# MarR family transcriptional regulator (BT_2435) in Bacteroides thetaiotaomicron [Q8A512]

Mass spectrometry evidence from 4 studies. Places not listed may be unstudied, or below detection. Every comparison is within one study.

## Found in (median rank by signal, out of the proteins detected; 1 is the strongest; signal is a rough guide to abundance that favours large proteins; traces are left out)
- cultured cells	#1000 of 1900 (4 studies, 740 to 1300)
- cultured cells (Bacteroides thetaiotaomicron with Agathobacter rectalis)	#1100 of 2000 (1 study)

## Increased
- whole cells of Bacteroides thetaiotaomicron VPI-5482 | BT1221 (G6PDH) deletion vs wild type | 2.6-fold (n=6)
- whole cells of Bacteroides thetaiotaomicron VPI-5482 | rokA (glucokinase) deletion vs wild type | 1.9-fold (n=5)